I79_003116 Staphylococcal nuclease domain-containing protein, Cricetulus griseus

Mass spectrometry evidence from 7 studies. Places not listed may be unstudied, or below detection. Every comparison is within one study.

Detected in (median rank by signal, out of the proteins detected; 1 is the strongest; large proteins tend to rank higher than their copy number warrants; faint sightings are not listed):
- CHO-K1GS cells | no. 25 of 4700 (1 study)
- CHO-K1 cells | no. 150 of 3700 (4 studies, 32 to 260)
- V79 cells | no. 120 of 2200 (1 study)

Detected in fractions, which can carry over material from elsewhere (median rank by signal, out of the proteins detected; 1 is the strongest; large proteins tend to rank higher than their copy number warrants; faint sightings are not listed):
- CHO cells, subcellular fractions pooled | no. 47 of 4600 (1 study)
- CHO cells, culture medium | no. 390 of 1400 (1 study)